DNA replication complex GINS protein PSF2 (GINS2), Homo sapiens (entries 1 to 168 of 337)

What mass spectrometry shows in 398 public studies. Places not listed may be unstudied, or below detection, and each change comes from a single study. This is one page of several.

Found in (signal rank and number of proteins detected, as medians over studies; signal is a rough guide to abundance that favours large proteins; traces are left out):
• Flp-In 293 cells; #1400 of 7700 (1 study)
• HEK293T cells (Homo sapiens with Severe acute respiratory syndrome coronavirus 2); #1300 of 5200 (1 study)
• Ramos cells; #1500 of 6600 (3 studies, 980 to 2700)
• neural progenitor cells; #1700 of 7500 (2 studies, 1600 to 1700)
• HMC3 cells; #1800 of 8100 (2 studies, 950 to 2600)
• MelJuSo cells; #1700 of 6700 (1 study)
• HEK293 Flp-In cells; #2100 of 8400 (1 study)
• U2OS cells; #1800 of 6600 (13 studies, middle half 1700 to 2700)
• OPM-2 cells; #2100 of 8100 (1 study)
• AC16 cells; #1900 of 6500 (2 studies, 1700 to 2100)
• GP2d cells; #2000 of 6700 (1 study)
• A2780 cells; #2100 of 7600 (2 studies, 1800 to 2400)
• Jurkat cells; #2000 of 6500 (15 studies, middle half 1500 to 3100)
• 143B cells; #1800 of 4500 (1 study)
• LP-1 cells; #2400 of 8100 (1 study)
• IMR-90 cells; #2300 of 7500 (1 study)
• HEK293T cells; #2000 of 5500 (38 studies, middle half 1100 to 2600)
• QBI-293 cells; #2300 of 7000 (1 study)
• OCI cells; #1500 of 2900 (1 study)
• iPSC-derived cardiomyocyte differentiation culture; #1900 of 4400 (1 study)
• HaCaT cells; #2600 of 8400 (3 studies, 1800 to 4900)
• mammary epithelial and breast cancer cell lines; #1900 of 4300 (1 study)
• neural stem cells; #2700 of 8400 (2 studies, 2200 to 3200)
• JJN-3 cells; #2700 of 8400 (1 study)
• Huh7 xenograft tumor (Homo sapiens with Mus musculus); #2000 of 4400 (1 study)
• A549-ACE2 cells; #2300 of 5400 (2 studies, 2100 to 2400)
• A549 cells (Homo sapiens with Simian adenovirus Y25 with Severe acute respiratory syndrome coronavirus 2); #2500 of 6400 (1 study)
• DLD-1 cells; #3000 of 8900 (3 studies, 2900 to 3700)
• iPSC-derived cardiomyocytes; #2900 of 8600 (2 studies, 2800 to 3000)
• Huh7 cells; #3000 of 9000 (4 studies, 2400 to 3800)
• T-ALL cells; #2700 of 7500 (1 study)
• JSQ-3 cells; #1800 of 3300 (1 study)
• PNT1A cells; #2300 of 5300 (1 study)
• HCC1937 cells; #2100 of 4100 (1 study)
• HEK293 cells; #2800 of 7100 (29 studies, middle half 2100 to 3600)
• T-REx-293 cells; #2800 of 7100 (2 studies, 1900 to 3700)
• A549-ACE2 cells (Homo sapiens with Severe acute respiratory syndrome coronavirus 2); #2400 of 5400 (2 studies, 2200 to 2700)
• induced pluripotent stem cells; #2900 of 7700 (12 studies, middle half 2400 to 3800)
• LNCaP cells; #3100 of 8800 (1 study)
• EA.hy926 cells; #2900 of 7900 (2 studies, 2700 to 3200)
• SK-N-BE(2)-C cells; #2300 of 4700 (1 study)
• cancer cell lines; #2700 of 6600 (1 study)
• MOLT-4 cells; #2600 of 6100 (1 study)
• HPAC cells; #2700 of 6100 (1 study)
• MEL202 R625G-DEG cells; #3100 of 7900 (1 study)
• VL-17A cells; #2700 of 6100 (1 study)
• SK-N-BE(2) cells; #2800 of 6600 (2 studies, 2600 to 3000)
• A549-ACE2 cells (Homo sapiens with Severe acute respiratory syndrome-related coronavirus); #2600 of 5700 (1 study)
• umbilical vein endothelial cells; #2700 of 6300 (2 studies, 2000 to 3500)
• mobilized peripheral blood CD34+ cells; #3200 of 8300 (1 study)
• LM2 cells; #3000 of 7400 (1 study)
• HEL cells; #2600 of 5500 (1 study)
• Expi293F cells; #2100 of 3400 (1 study)
• lymphoma cell lines; #3400 of 9100 (1 study)
• A549 cells; #3100 of 7300 (15 studies, middle half 2800 to 3900)
• SW480 cells; #3200 of 7900 (5 studies, 1800 to 4800)
• MV4-11 cells; #3100 of 7400 (3 studies, 2400 to 3100)
• A375R cells; #2700 of 5600 (1 study)
• HGEK-16 gingival keratinocytes (Homo sapiens with Aggregatibacter aphrophilus); #2100 of 3300 (1 study)
• BeWo b30 cells; #2300 of 4000 (1 study)
• colon cancer cells; #2900 of 6100 (1 study)
• HGEK-16 gingival keratinocytes (Homo sapiens with Aggregatibacter aphrophilus with Aggregatibacter actinomycetemcomitans); #2100 of 3300 (1 study)
• MDA-MB-415 cells; #2300 of 4000 (1 study)
• HMEC-1 cells; #2100 of 3300 (1 study)
• CD4+ T cells; #3300 of 7700 (2 studies, 2700 to 3900)
• K562 cells; #2900 of 6200 (14 studies, middle half 2700 to 3400)
• embryonic stem cells; #3200 of 7200 (5 studies, 2100 to 4600)
• EBC-1 cells; #3200 of 7100 (1 study)
• A549 cells (Homo sapiens with Human adenovirus C serotype 5); #2900 of 5600 (1 study)
• stem cell-derived islets; #2600 of 4700 (1 study)
• dermal microvascular endothelial cells; #3100 of 6700 (2 studies, 2200 to 4000)
• H1975 cells; #2100 of 3000 (1 study)
• A431 cells; #3400 of 7900 (1 study)
• MCF-7 cells; #3400 of 7600 (12 studies, middle half 2900 to 4200)
• NALM-6 cells; #3500 of 8100 (1 study)
• 22Rv1 cells; #2900 of 5600 (6 studies, 730 to 4500)
• MD55A3 cells; #3400 of 7700 (1 study)
• teratoma; #2300 of 3400 (1 study)
• SUM159PT cells; #3100 of 6400 (1 study)
• MIA PaCa-2 cells; #3100 of 6100 (5 studies, 1900 to 4200)
• neuroblastoma cells; #2400 of 3800 (1 study)
• HepG2 cells; #3500 of 8000 (10 studies, middle half 3100 to 4700)
• RS4;11 cells; #3000 of 5800 (1 study)
• OMM2.5 cells; #2300 of 3400 (1 study)
• A549 cells (Homo sapiens with Influenza A virus); #3000 of 5600 (3 studies, 2700 to 3300)
• HGEK-16 gingival keratinocytes (Homo sapiens with Aggregatibacter actinomycetemcomitans); #2300 of 3300 (1 study)
• OECM-1 cells; #3300 of 6700 (1 study)
• SK-N-BE(2) cells (Homo sapiens with Human alphaherpesvirus 3); #3000 of 5600 (1 study)
• iPSC-derived neurons; #3200 of 6300 (2 studies, 2100 to 4400)
• HUVEC-CS cells; #3100 of 5900 (1 study)
• Merkel cell carcinoma xenograft tumor (Homo sapiens with Mus musculus); #4200 of 11000 (1 study)
• RCC4 cells; #3300 of 6300 (1 study)
• iPSC-derived midbrain progenitor cells; #3300 of 6700 (1 study)
• RKO cells; #3100 of 5800 (2 studies, 2700 to 3600)
• CHME3 cells; #2500 of 3800 (1 study)
• LS1034 cells; #3700 of 7900 (1 study)
• cultured cancer cells; #3800 of 8300 (1 study)
• MDA-MB-468 cells; #3900 of 8800 (2 studies, 3800 to 4100)
• Caco-2 cells (Homo sapiens with Severe acute respiratory syndrome coronavirus 2); #3600 of 7400 (1 study)
• BLM cells; #3700 of 7700 (1 study)
• OVCAR-8 cells; #3400 of 6300 (2 studies)
• SK-MEL-147 cells; #3800 of 8000 (1 study)
• SD-1 cells; #3200 of 5700 (1 study)
• 1321N1 cells; #4500 of 11000 (1 study)
• LPS141 cells; #3500 of 6600 (1 study)
• pluripotent stem cells; #3200 of 5600 (1 study)
• SKOV3-IP1 cells; #3400 of 6300 (1 study)
• PANC-1 cells; #3900 of 8200 (2 studies, 3100 to 4800)
• NCI-H1975 cells; #3900 of 7900 (1 study)
• trophectoderm-like cells; #4000 of 8600 (1 study)
• iPSC-derived astrocytes (Homo sapiens with JC polyomavirus); #3800 of 7600 (1 study)
• RC-K8 cells; #3900 of 7800 (1 study)
• T47D cells; #3000 of 4800 (3 studies, 1200 to 3200)
• KYSE-270 cells; #4000 of 8300 (1 study)
• BT-474 cells; #3500 of 6100 (3 studies, 3200 to 3700)
• LNCaP AI cells; #3600 of 6700 (1 study)
• GAMG cells; #3800 of 7400 (1 study)
• SET-2 cells; #3400 of 5900 (1 study)
• MEG-01 cells; #3800 of 7400 (1 study)
• HCT116 cells; #3700 of 6700 (16 studies, middle half 3100 to 4300)
• HaCaT cells (Homo sapiens with Human alphaherpesvirus 1); #3400 of 5800 (1 study)
• prostate cancer cells; #4100 of 8400 (2 studies, 3400 to 4800)
• HAP1 cells; #3800 of 7100 (9 studies, middle half 2100 to 3900)
• MCF7 and T47D cells; #3900 of 7400 (1 study)
• OCI-AML3 cells; #3000 of 4300 (1 study)
• THP-1 cells; #3600 of 6300 (4 studies, 2400 to 4100)
• SK-MEL-2 cells; #3700 of 6600 (1 study)
• cervical squamous cell carcinoma cells; #3600 of 6300 (1 study)
• HT-29 cells; #4400 of 9100 (3 studies, 3800 to 4800)
• PL-21 cells; #3500 of 5700 (1 study)
• leukemic stem/progenitor cells; #4100 of 7800 (1 study)
• HMy2.C1R cells; #4000 of 7700 (1 study)
• cerebral organoids; #3800 of 6800 (3 studies, 3500 to 4700)
• SH-SY5Y cells; #4400 of 9000 (6 studies, 2300 to 5400)
• MDA-MB-231 cells; #3800 of 6700 (8 studies, middle half 2800 to 4000)
• glioblastoma cells; #3900 of 7200 (3 studies, 2000 to 6200)
• Flp-In T-REx 293 cells; #4200 of 8300 (1 study)
• Caco-2 cells; #4000 of 7100 (2 studies, 3600 to 4400)
• HEL92.1.7 cells; #3600 of 5800 (1 study)
• SK-MEL-28 cells; #4900 of 11000 (1 study)
• A375 cells; #3800 of 6500 (8 studies, middle half 3200 to 4700)
• Hs 578T cells; #3500 of 5500 (1 study)
• A549 cells (Homo sapiens with Influenza B virus); #3500 of 5300 (1 study)
• Mast97 cells; #4500 of 8700 (1 study)
• iPSC-derived neuronal cells; #4200 of 7600 (1 study)
• OCI-AML2 cells; #3500 of 5200 (2 studies, 3000 to 4000)
• U-87 MG cells; #4300 of 7900 (2 studies, 4100 to 4500)
• BT-549 cells; #3700 of 5900 (2 studies, 2900 to 4600)
• embryoid bodies; #4100 of 7200 (1 study)
• H441 cells; #4300 of 7700 (2 studies, 3900 to 4700)
• NCI-H2030 cells; #3800 of 6200 (1 study)
• AML cells; #4000 of 6600 (1 study)
• IGROV1 cells; #3500 of 5200 (1 study)
• PC-3 cells; #4200 of 7500 (4 studies, 1400 to 5000)
• U-937 cells; #3800 of 6100 (4 studies, 2600 to 4500)
• cholangiocytes; #4200 of 7500 (1 study)
• MAST109 cells; #4600 of 8700 (1 study)
• EGI-1 cells; #3700 of 5800 (1 study)
• MFM223 and MDA-MB-231 cells; #4100 of 6900 (1 study)
• K029A cells; #4000 of 6600 (1 study)
• cultured breast cell line; #4100 of 6900 (1 study)
• MM.1S cells; #4200 of 7000 (3 studies, 3600 to 5100)
• OE33 cells; #3700 of 5500 (1 study)
• KCNR cells; #4700 of 8700 (1 study)
• stem cell-derived cerebral organoids; #3700 of 5600 (1 study)
• NCI-H23 cells; #3900 of 6100 (2 studies, 2300 to 5500)
• AMO-1 cells; #3600 of 5300 (1 study)
• melanoma cells; #4400 of 7400 (1 study)